## TIM17 (Mitochondrial import inner membrane translocase subunit TIM17) in Saccharomyces cerevisiae

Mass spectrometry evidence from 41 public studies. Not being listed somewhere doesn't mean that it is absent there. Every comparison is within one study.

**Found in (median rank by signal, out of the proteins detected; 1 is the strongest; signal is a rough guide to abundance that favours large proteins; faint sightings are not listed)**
cultured cells	#1700 of 3700 (33 studies, middle half 1400 to 2000)

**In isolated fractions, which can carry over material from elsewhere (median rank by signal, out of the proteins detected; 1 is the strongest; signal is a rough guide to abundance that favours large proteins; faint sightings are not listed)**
cultured cells, mitochondria	#300 of 2000 (4 studies, 240 to 500)
cultured cells, 3,000 g pellet	#630 of 3900 (1 study)
cultured cells, 1,000 g pellet	#690 of 3900 (1 study)
cultured cells, carbonate-washed membranes	#680 of 2900 (1 study)

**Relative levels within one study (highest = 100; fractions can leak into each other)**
fractions of cultured cells: carbonate-washed membranes 100, ER membranes, Rtn1 immunoisolation 76, crude membranes 38, whole 25
fractions of cultured cells: 3,000 g pellet 100, 1,000 g pellet 90, 6,000 g pellet 39

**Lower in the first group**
Saccharomyces cerevisiae chemostat cultures at dilution rate 0.2 per hour; nitrogen limitation (C/N 30) vs carbon limitation: 1.6× (n=2)
Saccharomyces cerevisiae chemostat cultures at dilution rate 0.2 per hour; nitrogen limitation (C/N 50) vs carbon limitation: 2.1× (n=2)
Saccharomyces cerevisiae BY4741 yeast cells; spe1 deletion vs wild type, both under 6 h nitrogen starvation: 2.5× (n=4)
mitochondria isolated from Saccharomyces cerevisiae YPH499 cells; 37 °C vs 23 °C in wild type: 1.6× (n=4)

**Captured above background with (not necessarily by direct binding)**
GFP-trap pull-downs from Saccharomyces cerevisiae W303 cells; Mcm4-GFP pull-down vs untagged control, both untreated: quantified only in Mcm4-GFP, untreated (n=4)
Protein A affinity purifications from Saccharomyces cerevisiae mitochondria; Mic60-PA pull-down vs untagged wild-type control: quantified only in Mic60-PA (n=4)
Psd1-His containing complexes from mitochondria of Saccharomyces cerevisiae; Psd1-His vs untagged wild type: 7.3× (n=4)
streptavidin pull-downs of biotinylated proteins from isolated mitochondria of Saccharomyces cerevisiae; intermembrane space APEX vs no APEX, wild type: quantified only in WT IMS-APEX (n=4)